# Os08g0117200 – Small ribosomal subunit protein uS15z, Oryza sativa

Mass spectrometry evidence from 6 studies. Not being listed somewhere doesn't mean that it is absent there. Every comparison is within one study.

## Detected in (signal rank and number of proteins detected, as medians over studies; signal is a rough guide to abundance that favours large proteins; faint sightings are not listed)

• seed	#970 of 6000 (1 study)
• leaf	#1400 of 6200 (5 studies, 330 to 3100)
• leaf (Oryza sativa with Magnaporthe oryzae)	#1400 of 2300 (1 study)

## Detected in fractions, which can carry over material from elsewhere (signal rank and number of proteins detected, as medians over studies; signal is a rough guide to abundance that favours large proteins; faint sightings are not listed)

• mature grain, starch granules	#240 of 1200 (1 study)

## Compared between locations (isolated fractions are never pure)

• seed vs leaf, in Oryza sativa: 4.7-fold higher (n=3)